== B4DXB9 (Serine--tRNA ligase, mitochondrial) in Homo sapiens ==

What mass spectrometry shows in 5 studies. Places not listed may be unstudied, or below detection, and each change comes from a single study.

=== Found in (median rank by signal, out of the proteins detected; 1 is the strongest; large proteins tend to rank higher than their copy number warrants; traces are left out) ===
* U-87 MG cells [no. 1600 of 7400 (1 study)]
* MOLM-13 cells [no. 1300 of 3800 (1 study)]
* HaCaT cells [no. 2000 of 8400 (1 study)]
* KCNR cells [no. 2300 of 8700 (1 study)]
* MAST109 cells [no. 2400 of 8700 (1 study)]
* kidney organoids [no. 1700 of 4200 (1 study)]
* Mast97 cells [no. 2400 of 8700 (1 study)]
* GAMG cells [no. 2500 of 7400 (1 study)]

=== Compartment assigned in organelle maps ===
* plasma membrane [HEK293 cells]